Switching from high-fat to low-fat diet in streptozotocin-treated mice: lipid changes in dorsal root ganglia at 24 weeks

Male C57BL/6 mice were fed a 60% fat diet from 5 weeks of age and given low-dose streptozotocin at 12 weeks to model type 2 diabetes. At 16 weeks one group was switched to a 10% fat diet while the other stayed on high fat. Dorsal root ganglia were collected at 24 weeks and their lipids profiled by positive-ion LC-MS.

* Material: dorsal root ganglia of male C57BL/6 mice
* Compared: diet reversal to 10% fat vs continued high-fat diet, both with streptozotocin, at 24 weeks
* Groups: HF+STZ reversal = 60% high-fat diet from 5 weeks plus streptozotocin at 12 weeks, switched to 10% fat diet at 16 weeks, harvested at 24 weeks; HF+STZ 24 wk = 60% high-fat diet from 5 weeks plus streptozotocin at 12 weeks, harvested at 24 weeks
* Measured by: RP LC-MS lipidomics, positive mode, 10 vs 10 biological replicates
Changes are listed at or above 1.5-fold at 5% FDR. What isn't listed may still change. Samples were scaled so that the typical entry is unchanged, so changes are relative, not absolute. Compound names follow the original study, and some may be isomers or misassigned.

Of 388 compounds compared, 4 were higher and 55 lower in “HF+STZ reversal” than in “HF+STZ 24 wk”.

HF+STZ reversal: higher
Name	Factor	Same direction in
DG 30:1	3.2-fold	10/10
DG 32:2	2.4-fold	10/10
TG 40:1	2.3-fold	10/10
TG 46:0	1.8-fold	10/10

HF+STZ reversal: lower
Compound	Factor	Same direction in
TG 58:11	4.7-fold	10/10
TG 54:6	4.2-fold	10/10
TG 53:5	4.1-fold	10/10
TG 54:5	3.7-fold	10/10
TG 58:10	3.5-fold	10/10
TG 56:8	3.4-fold	10/10
DG 35:3	3.3-fold	10/10
TG 52:7	3.3-fold	10/10
TG 56:6	3.3-fold	10/10
TG 52:0	3.2-fold	10/10
TG 58:8	3.2-fold	10/10
TG 55:3	3.1-fold	10/10
TG 53:4	3.1-fold	10/10
TG 56:9	3-fold	9/10
PC 42:3	3-fold	10/10
TG 54:2	3-fold	10/10
TG 52:5	3-fold	10/10
TG 56:5	3-fold	10/10
TG 58:6	3-fold	10/10
TG 58:9	2.9-fold	10/10
TG 56:7	2.8-fold	10/10
TG 53:1	2.8-fold	10/10
TG 52:6	2.6-fold	10/10
TG 60:11	2.6-fold	9/10
TG 54:4	2.6-fold	10/10
TG 54:7	2.6-fold	10/10
TG 51:5	2.4-fold	10/10
TG 57:7	2.4-fold	10/10
TG 56:4	2.4-fold	10/10
TG 55:2	2.2-fold	10/10
TG 54:3	2.2-fold	10/10
TG 56:1	2.2-fold	10/10
TG 50:5	2.2-fold	9/10
TG 51:4	2.2-fold	10/10
TG 54:1	2.2-fold	10/10
TG 56:3	2.2-fold	10/10
TG 56:2	2.2-fold	10/10
TG 62:13	2.1-fold	9/10
TG 51:3	2.1-fold	10/10
TG 52:4	2-fold	10/10
TG 53:2	2-fold	10/10
TG 54:8	1.9-fold	10/10
TG 58:4	1.9-fold	10/10
TG 58:3	1.9-fold	9/10
TG 46:3	1.9-fold	8/10
TG 53:3	1.9-fold	9/10
TG 52:3	1.9-fold	10/10
TG 58:5	1.8-fold	8/10
TG 51:1	1.8-fold	10/10
TG 52:1	1.8-fold	10/10
TG 58:7	1.7-fold	9/10
PC 37:4 or PE 40:4	1.6-fold	10/10
DG 36:3	1.6-fold	10/10
TG 51:2	1.6-fold	9/10
LPE 20:3	1.6-fold	10/10

Polyunsaturated triglycerides drop most with the diet switch, for example TG 58:11 (4.7-fold) and TG 54:6 (4.2-fold). A few short or saturated species rise instead, including DG 30:1, DG 32:2, TG 40:1 and TG 46:0.